**FERMT3 – Fermitin family member 3 in Sus scrofa [F1RQ01]**

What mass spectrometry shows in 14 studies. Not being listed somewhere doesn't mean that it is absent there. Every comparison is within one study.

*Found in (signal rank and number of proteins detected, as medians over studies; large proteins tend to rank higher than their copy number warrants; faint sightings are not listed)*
• peripheral blood mononuclear cells — #280 of 2800 (1 study)
• lung — #290 of 2800 (2 studies, 260 to 310)
• blood plasma — #180 of 1000 (1 study)
• airway leukocytes — #410 of 2400 (1 study)
• lung upper lobe — #460 of 2900 (1 study)
• lung lower lobe — #510 of 3200 (1 study)
• small intestine submucosa — #440 of 1300 (1 study)
• lung — #1100 of 4200 (2 studies, 690 to 1600)
• granulosa cells — #1000 of 3100 (1 study)
• proximal colon — #1300 of 3500 (1 study)
• jejunum — #1300 of 3500 (1 study)
• stomach pylorus — #1600 of 3000 (1 study)
• distal colon — #1700 of 3200 (1 study)
• cecum — #2000 of 3500 (1 study)
• ileum — #2100 of 3300 (1 study)
• liver — #2700 of 5600 (1 study)
• duodenum — #2200 of 3500 (1 study)
• right atrium — #2800 of 5200 (1 study)
• endometrium — #2900 of 5100 (1 study)
• left atrium — #3000 of 5200 (1 study)
• left ventricle — #3400 of 5000 (1 study)

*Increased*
• Duchenne muscular dystrophy model (DMD exon 52 deletion) vs wild type — skeletal muscle (tibialis cranialis) of 3.5-month-old pigs — quantified only in DMD (n=3)